== Homo sapiens PRPSAP2 Phosphoribosyl pyrophosphate synthase-associated protein 2 (entries 1 to 284 of 852) ==

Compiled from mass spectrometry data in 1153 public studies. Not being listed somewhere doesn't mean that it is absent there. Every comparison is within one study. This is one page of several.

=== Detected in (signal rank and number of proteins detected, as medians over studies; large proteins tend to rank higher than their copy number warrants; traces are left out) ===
- JJN-3 cells	rank 360 of 8400 (1 study)
- anterior lens capsule	rank 330 of 5500 (1 study)
- articular chondrocytes	rank 420 of 7200 (1 study)
- COR-L24 cells	rank 560 of 8500 (1 study)
- thyroid	rank 290 of 1900 (1 study)
- NCI-H660 cells	rank 720 of 9500 (1 study)
- HEK293 Flp-In cells	rank 690 of 8400 (1 study)
- OV81.2 cells	rank 740 of 7200 (1 study)
- H460 cells	rank 720 of 6500 (1 study)
- Flp-In 293 cells	rank 790 of 7700 (1 study)
- patient-derived tumoroids	rank 770 of 6600 (1 study)
- HMC3 cells	rank 860 of 8200 (1 study)
- NCI-H929 cells	rank 880 of 8500 (1 study)
- naive T cells	rank 710 of 5400 (1 study)
- red blood cells	rank 250 of 650 (6 studies, 200 to 340)
- HEK293T cells (Homo sapiens with Severe acute respiratory syndrome coronavirus 2)	rank 740 of 5200 (1 study)
- thrombus	rank 500 of 2300 (1 study)
- OPM-2 cells	rank 940 of 8100 (1 study)
- WaGa cells (Homo sapiens with Merkel cell polyomavirus)	rank 690 of 4200 (1 study)
- hESC-derived organoids	rank 900 of 7200 (1 study)
- lymphoma cell lines	rank 1100 of 9100 (1 study)
- brain organoids (Homo sapiens with Oropouche virus)	rank 800 of 5200 (1 study)
- brainstem	rank 710 of 4000 (1 study)
- MKL-1 cells (Homo sapiens with Merkel cell polyomavirus)	rank 700 of 3900 (1 study)
- LP-1 cells	rank 1000 of 8100 (1 study)
- blood	rank 530 of 2200 (2 studies, 430 to 640)
- SW1463 cells	rank 1100 of 8600 (1 study)
- PSN1 cells	rank 1100 of 8900 (1 study)
- conventional CD4+ T cells	rank 630 of 3000 (1 study)
- PeTa cells	rank 700 of 3700 (1 study)
- CD3+ T cells	rank 650 of 3100 (1 study)
- peripheral blood mononuclear cells	rank 900 of 5900 (5 studies, 630 to 1700)
- RT-112 cells	rank 600 of 2600 (2 studies, 370 to 820)
- choroid plexus organoids	rank 940 of 6300 (1 study)
- chronic lymphocytic leukemia cells	rank 740 of 3800 (3 studies, 640 to 1200)
- cortical organoids	rank 840 of 4900 (4 studies, 660 to 990)
- 2-cell embryo	rank 940 of 6100 (1 study)
- iPSC-derived midbrain progenitor cells	rank 990 of 6700 (1 study)
- brain capillary	rank 240 of 390 (1 study)
- cervical squamous cell carcinoma cells	rank 970 of 6300 (1 study)
- differentiated neurons	rank 710 of 3200 (1 study)
- naive B cells	rank 730 of 3300 (2 studies, 490 to 970)
- colon goblet cells	rank 1000 of 6800 (1 study)
- CD8+ T cells	rank 660 of 2600 (3 studies, 470 to 1600)
- memory T cells	rank 960 of 5500 (1 study)
- EBC-1 cells	rank 1100 of 7100 (1 study)
- iPSC-derived cortical neurons	rank 980 of 5500 (2 studies, 920 to 1000)
- regulatory T cells	rank 740 of 3100 (1 study)
- reticulocytes	rank 450 of 1200 (1 study)
- bone marrow reticulocytes	rank 560 of 1700 (1 study)
- olfactory bulb	rank 750 of 3000 (2 studies, 510 to 980)
- intervertebral disc	rank 510 of 1400 (1 study)
- germinal vesicle oocytes	rank 1100 of 6000 (1 study)
- cerebellum	rank 840 of 3700 (5 studies, 760 to 1500)
- brain parenchyma	rank 330 of 570 (1 study)
- T-REx-293 cells	rank 1200 of 7100 (2 studies, 1000 to 1300)
- interventricular septum	rank 1000 of 5400 (1 study)
- LNCaP-abl cells	rank 600 of 1900 (1 study)
- AMO-1 cells	rank 1000 of 5300 (1 study)
- HAP1 cells	rank 1200 of 7000 (12 studies, middle half 900 to 1700)
- HCC827 cells	rank 950 of 4500 (2 studies, 570 to 1300)
- OE19 cells	rank 810 of 3200 (1 study)
- H1299 cells	rank 1200 of 7300 (3 studies, 880 to 1300)
- LNCaP AI cells	rank 1200 of 6700 (1 study)
- neuroepithelial stem cells	rank 820 of 3200 (1 study)
- midbrain organoids	rank 950 of 4400 (2 studies, 940 to 960)
- cancer cell lines	rank 1200 of 6900 (2 studies, 790 to 1600)
- A549-ACE2 cells (Homo sapiens with Severe acute respiratory syndrome-related coronavirus)	rank 1100 of 5700 (1 study)
- HMy2.C1R cells	rank 1300 of 7700 (1 study)
- lymphoblastoid cells	rank 870 of 3600 (2 studies)
- induced pluripotent stem cells	rank 1200 of 7200 (19 studies, middle half 960 to 1500)
- neural progenitor cells	rank 1200 of 6500 (4 studies, 840 to 1500)
- KM12L4a cells	rank 1100 of 5600 (1 study)
- CHME3 cells	rank 900 of 3800 (1 study)
- telencephalic organoids	rank 1100 of 5900 (1 study)
- CD4+ CAR-T cells	rank 1100 of 5100 (1 study)
- HEK293T cells	rank 1100 of 5200 (45 studies, middle half 750 to 1400)
- cerebral organoids	rank 1100 of 5400 (9 studies, middle half 990 to 1300)
- Jurkat cells	rank 1200 of 5900 (16 studies, middle half 930 to 1500)
- CD34+ hematopoietic stem/progenitor cells	rank 1300 of 7000 (1 study)
- HCCLM3 cells	rank 1200 of 5800 (1 study)
- dentate gyrus	rank 1100 of 4900 (1 study)
- A549-hACE2 cells (Homo sapiens with Severe acute respiratory syndrome coronavirus 2)	rank 1300 of 6700 (1 study)
- CD4+ T cells	rank 1100 of 5200 (4 studies, 580 to 3500)
- pancreatic stroma	rank 1100 of 5300 (1 study)
- iPS cells	rank 960 of 3800 (4 studies, 860 to 2200)
- blastocyst	rank 1200 of 5800 (1 study)
- pluripotent stem cells	rank 1200 of 5600 (1 study)
- stem cell-derived cerebral organoids	rank 1200 of 5600 (1 study)
- A549-hACE2 cells	rank 1300 of 6700 (1 study)
- CD4+CCR6+ T cells	rank 1100 of 5000 (1 study)
- mobilized peripheral blood CD34+ cells	rank 1400 of 8300 (1 study)
- lens	rank 470 of 880 (2 studies, 380 to 560)
- SD-1 cells	rank 1200 of 5700 (1 study)
- neural stem cell spheroids	rank 820 of 2600 (1 study)
- induced neurons	rank 1200 of 5900 (5 studies, 830 to 3600)
- A2780 cells	rank 1300 of 6100 (4 studies, 1000 to 2200)
- double-positive cells	rank 1200 of 5800 (1 study)
- urothelial tumor cells	rank 990 of 3700 (1 study)
- SEM cells	rank 1500 of 8100 (1 study)
- HFFF-TERT fibroblasts (Homo sapiens with human cytomegalovirus)	rank 1200 of 5800 (1 study)
- NCI-H838 cells	rank 920 of 3100 (1 study)
- medulloblastoma	rank 1400 of 7700 (2 studies, 1400 to 1500)
- HEK293 cells	rank 1300 of 6000 (47 studies, middle half 1000 to 1500)
- pancreatic neuroendocrine neoplasm	rank 1400 of 7000 (1 study)
- QBI-293 cells	rank 1400 of 7000 (1 study)
- 293T cells (Homo sapiens with Severe acute respiratory syndrome coronavirus 2)	rank 1400 of 7600 (1 study)
- tonsil	rank 1000 of 3600 (2 studies, 780 to 1200)
- KM12C cells	rank 1400 of 6800 (1 study)
- transplanted colon organoids	rank 1200 of 4700 (1 study)
- KM12SM cells	rank 1400 of 6700 (1 study)
- H441 cells	rank 1500 of 7700 (2 studies, 1400 to 1600)
- medulloblastoma tumor	rank 1500 of 8300 (1 study)
- T2 cells	rank 1200 of 4700 (1 study)
- T-ALL cells	rank 1200 of 4800 (2 studies, 810 to 1500)
- glioblastoma tumor	rank 950 of 3100 (1 study)
- brain	rank 1100 of 4500 (4 studies, 700 to 1600)
- SET-2 cells	rank 1300 of 5900 (1 study)
- 293T cells	rank 1200 of 5400 (2 studies, 1100 to 1400)
- brainstem organoids	rank 940 of 3000 (1 study)
- pancreatic cancer cells	rank 1400 of 7000 (2 studies, 1000 to 1900)
- KCNR cells	rank 1600 of 8700 (1 study)
- MOLT-4 cells	rank 1300 of 5600 (2 studies)
- thymus	rank 950 of 3100 (1 study)
- neural stem cells	rank 1600 of 8400 (2 studies, 1500 to 1700)
- trophectoderm-like cells	rank 1600 of 8600 (1 study)
- intestinal epithelial cell monolayers	rank 1300 of 5500 (1 study)
- OCI-Ly1 cells	rank 1500 of 7900 (1 study)
- MIA PaCa-2 cells	rank 1200 of 5200 (10 studies, middle half 1200 to 1500)
- MAST109 cells	rank 1600 of 8700 (1 study)
- A549 cells (Homo sapiens with Human adenovirus C serotype 5)	rank 1300 of 5600 (1 study)
- induced regulatory T cells	rank 1000 of 3500 (1 study)
- H9 embryonic stem cells	rank 1200 of 4600 (1 study)
- CD8+ CAR-T cells	rank 1400 of 6400 (1 study)
- SK-N-BE(2)-C cells	rank 1200 of 4700 (1 study)
- Expi293F cells	rank 1000 of 3400 (1 study)
- A549 cells (Homo sapiens with Severe acute respiratory syndrome coronavirus 2)	rank 1100 of 4100 (4 studies, 880 to 3300)
- diffuse intrinsic pontine glioma cells	rank 910 of 2600 (1 study)
- type 2 skeletal muscle fibers	rank 780 of 1900 (1 study)
- iPSC-derived myoblasts	rank 1300 of 5700 (1 study)
- RC-K8 cells	rank 1600 of 7800 (1 study)
- substantia nigra	rank 1200 of 4800 (3 studies, 1100 to 2000)
- LNCaP cells	rank 1400 of 6000 (7 studies, 880 to 2300)
- A549-ACE2 cells	rank 1300 of 5700 (3 studies, 1100 to 1600)
- iPSC-derived neurons	rank 1500 of 6800 (6 studies, 440 to 2300)
- Ishikawa cells	rank 1300 of 5400 (2 studies, 1100 to 1500)
- A549-ACE2 cells (Homo sapiens with Severe acute respiratory syndrome coronavirus 2)	rank 1400 of 5700 (3 studies, 1100 to 1500)
- RD cells (Homo sapiens with Enterovirus A71)	rank 920 of 2600 (1 study)
- pluripotent stem cell-derived neurons	rank 1100 of 4100 (1 study)
- A549 cells (Homo sapiens with Influenza A virus)	rank 1500 of 7100 (4 studies, 1200 to 3000)
- DKFZ-BT66 cells	rank 1400 of 5700 (1 study)
- Ramos cells	rank 1200 of 4500 (5 studies, 1000 to 1300)
- Huh7 xenograft tumor (Homo sapiens with Mus musculus)	rank 1200 of 4400 (1 study)
- colon organoids	rank 1100 of 3300 (3 studies, 750 to 1700)
- neurons	rank 1400 of 5800 (1 study)
- 143B cells	rank 1200 of 4500 (1 study)
- hippocampal graft (Homo sapiens with Mus musculus)	rank 1600 of 7600 (1 study)
- Flp-In T-REx 293 cells	rank 1700 of 8300 (1 study)
- cartilage chondrocytes	rank 1000 of 3100 (1 study)
- DU145 cells	rank 1500 of 6200 (2 studies, 1100 to 1900)
- SU-DIPGXIII cells	rank 960 of 2600 (1 study)
- jejunal enteroids	rank 1500 of 6700 (1 study)
- myoblasts (Homo sapiens with Zika virus)	rank 1100 of 3300 (1 study)
- NCI-H292 cells	rank 1500 of 6000 (1 study)
- HCT-15 cells	rank 1400 of 5400 (1 study)
- OECM-1 cells	rank 1500 of 6700 (1 study)
- A549 cells (Homo sapiens with Simian adenovirus Y25 with Severe acute respiratory syndrome coronavirus 2)	rank 1500 of 6400 (1 study)
- teratoma	rank 1100 of 3400 (1 study)
- LGG275 astrocytoma cells	rank 1400 of 5300 (1 study)
- RS4;11 cells	rank 1500 of 5800 (1 study)
- prostate	rank 1300 of 4700 (2 studies)
- colon cancer cells	rank 1500 of 6100 (1 study)
- frontal lobe	rank 1000 of 3000 (1 study)
- stem cell-derived islets	rank 1300 of 4700 (1 study)
- iPSC-derived cardiac cells	rank 1600 of 6800 (1 study)
- A549 cells	rank 1500 of 6300 (27 studies, middle half 1200 to 2000)
- urothelial tumoroids	rank 1200 of 3800 (1 study)
- imBMEP-A cells	rank 1200 of 3500 (1 study)
- lentoid bodies	rank 1800 of 8700 (1 study)
- TT cells	rank 1800 of 8100 (1 study)
- platelets	rank 1100 of 3300 (6 studies, 910 to 1500)
- embryonic stem cells	rank 1700 of 7100 (6 studies, 1600 to 2600)
- HaCaT cells	rank 1700 of 7100 (4 studies, 1300 to 2400)
- T cells	rank 1200 of 4000 (7 studies, 530 to 1800)
- NCI-H1568 cells	rank 1700 of 7200 (1 study)
- SUP-T1 cells	rank 1100 of 3100 (1 study)
- NT2-D1 cells	rank 1400 of 4800 (1 study)
- iPSC-derived retinal pigment epithelium	rank 1700 of 7600 (1 study)
- 22Rv1 cells	rank 1400 of 5100 (9 studies, middle half 1200 to 1900)
- colorectal cancer organoids	rank 1600 of 6200 (3 studies, 1200 to 2600)
- DAOY cells	rank 1500 of 5900 (2 studies, 1400 to 1600)
- sperm	rank 1400 of 5000 (5 studies, 750 to 2100)
- high-grade glioma	rank 1200 of 3500 (2 studies, 980 to 1400)
- AC16 cells	rank 1600 of 6500 (2 studies, 1500 to 1800)
- hippocampus	rank 1300 of 4100 (4 studies, 1200 to 1600)
- cortical neurons	rank 940 of 2200 (1 study)
- iPSC-derived midbrain dopaminergic neurons	rank 1700 of 6800 (2 studies, 1400 to 1900)
- Ewing sarcoma xenograft tumors (Homo sapiens with Mus musculus)	rank 1500 of 5600 (1 study)
- HFFF2 cells (Homo sapiens with Human betaherpesvirus 5)	rank 1700 of 6800 (1 study)
- SW620 cells	rank 1600 of 6500 (5 studies, 1200 to 2000)
- enteroids	rank 1600 of 6300 (1 study)
- iPSC-derived neuronal cells	rank 1800 of 7600 (1 study)
- iPSC-derived cardioids	rank 1400 of 4600 (1 study)
- KYSE-270 cells	rank 1800 of 8300 (1 study)
- bronchoalveolar lavage fluid	rank 1400 of 4600 (1 study)
- kidney organoids	rank 1300 of 3800 (2 studies, 880 to 1600)
- frontal cortex	rank 1300 of 3900 (4 studies, 510 to 1600)
- mitral valve	rank 1100 of 3000 (1 study)
- leukemic stem/progenitor cells	rank 1800 of 7800 (1 study)
- A673 cells	rank 1600 of 5900 (2 studies, 1200 to 2000)
- osteosarcoma cells	rank 1700 of 7100 (1 study)
- induced hepatocytes	rank 1600 of 5900 (1 study)
- premotor cortex	rank 1200 of 3700 (1 study)
- exocrine pancreas parenchyma	rank 1600 of 5900 (1 study)
- OCI-AML2 cells	rank 1500 of 5200 (2 studies, 980 to 2000)
- ERα-CALUX cells	rank 1400 of 4700 (1 study)
- prefrontal cortex	rank 1500 of 5100 (2 studies, 830 to 2100)
- RKO cells	rank 1500 of 5200 (9 studies, middle half 1200 to 1800)
- Mast97 cells	rank 1900 of 8700 (1 study)
- iPSC-derived podocytes	rank 1200 of 3400 (1 study)
- white matter	rank 1200 of 3600 (3 studies, 680 to 1900)
- medulla oblongata	rank 1100 of 2900 (1 study)
- HLE-B3 cells	rank 1400 of 4600 (1 study)
- ChiPS4 cells	rank 1300 of 3900 (1 study)
- MO3.13 cells	rank 1200 of 3200 (1 study)
- microglia	rank 1800 of 7200 (1 study)
- NT2 cells	rank 1600 of 6100 (2 studies, 1400 to 1900)
- HPB-ALL cells	rank 1200 of 3200 (1 study)
- primary hepatocytes	rank 1500 of 4900 (3 studies, 1100 to 2400)
- SIG-M5 cells	rank 1600 of 5800 (1 study)
- ocular surface	rank 840 of 1600 (1 study)
- glioblastoma cells	rank 1700 of 6800 (4 studies, 1300 to 2600)
- 2102Ep cells	rank 1200 of 3200 (1 study)
- T47D cells	rank 1400 of 4300 (8 studies, middle half 1200 to 2000)
- trigeminal ganglion	rank 1000 of 2300 (1 study)
- DKFZ-BT40 cells	rank 1600 of 5600 (1 study)
- SK-N-BE(2) cells (Homo sapiens with Human alphaherpesvirus 3)	rank 1600 of 5600 (1 study)
- umbilical vein endothelial cells	rank 1600 of 5600 (4 studies, 780 to 2900)
- perirhinal cortex	rank 1500 of 4900 (1 study)
- Merkel cell carcinoma xenograft tumor (Homo sapiens with Mus musculus)	rank 2200 of 11000 (1 study)
- H4 neuroglioma cells	rank 1300 of 3500 (1 study)
- skin tumor	rank 1700 of 6500 (1 study)
- umbilical cord blood	rank 1000 of 2200 (1 study)
- U-87 MG cells	rank 1800 of 7400 (3 studies, 1700 to 2100)
- Huh1 cells	rank 1700 of 5900 (2 studies, 1600 to 1800)
- adipose tissue mast cells	rank 1200 of 3000 (1 study)
- pleura	rank 1600 of 5500 (1 study)
- skeletal muscle myotubes	rank 1200 of 3300 (1 study)
- LN-18 cells	rank 1000 of 2300 (1 study)
- LM3 cells	rank 1600 of 5300 (1 study)
- WM239A cells	rank 1800 of 7200 (1 study)
- intestinal organoid monolayers (Homo sapiens with microbial community)	rank 1700 of 6300 (1 study)
- low-grade serous ovarian cancer cells	rank 1300 of 3400 (1 study)
- stem cell-derived cardiomyocyte aggregates	rank 1400 of 4000 (1 study)
- C-28/I2 cells	rank 1400 of 3800 (1 study)
- LS1034 cells	rank 1900 of 7900 (1 study)
- ovary	rank 1300 of 3600 (2 studies, 1300 to 1400)
- temporal artery	rank 1400 of 4200 (1 study)
- iPSC-derived cardiomyocyte differentiation culture	rank 1500 of 4400 (1 study)
- type 1 skeletal muscle fibers	rank 960 of 1900 (1 study)
- iPSC-derived dopaminergic neurons	rank 2100 of 8800 (1 study)
- entorhinal cortex	rank 1500 of 4800 (1 study)
- pancreatic β-like cell spheroids	rank 1100 of 2400 (1 study)
- SH-SY5Y cells	rank 1900 of 7100 (15 studies, middle half 1400 to 2100)
- KARPAS-45 cells	rank 1300 of 3400 (1 study)
- HPAF-II cells	rank 1600 of 4900 (1 study)
- D283 Med cells	rank 2200 of 9600 (1 study)
- bladder cancer cell lines	rank 1600 of 4900 (1 study)
- U251 cells	rank 1700 of 5400 (3 studies, 1400 to 3400)
- pancreas	rank 1500 of 4500 (5 studies, 1300 to 1800)
- cerebral cortex	rank 1700 of 5500 (5 studies, 980 to 2200)
- gingival crevicular fluid (Homo sapiens with microbial community)	rank 1100 of 2500 (1 study)
- mammary epithelial and breast cancer cell lines	rank 1500 of 4300 (1 study)
- SiHa cells (Homo sapiens with Human papillomavirus type 16)	rank 1400 of 3900 (1 study)
- LS180 cells	rank 2400 of 11000 (1 study)
- K562 cells	rank 1800 of 6500 (18 studies, middle half 1600 to 2300)
- pancreatic islets	rank 1600 of 4700 (3 studies, 1000 to 1600)
- ReN-derived astrocytes	rank 1100 of 2300 (1 study)
- stratum corneum	rank 1400 of 3500 (1 study)
- LOUCY cells	rank 1400 of 3600 (1 study)
- iPSC-derived endothelial cells	rank 1900 of 6700 (1 study)
- blood platelets	rank 1200 of 2600 (2 studies, 1000 to 1300)
- temporal lobe	rank 1400 of 3800 (1 study)
- KMS-34 cells	rank 1600 of 4700 (1 study)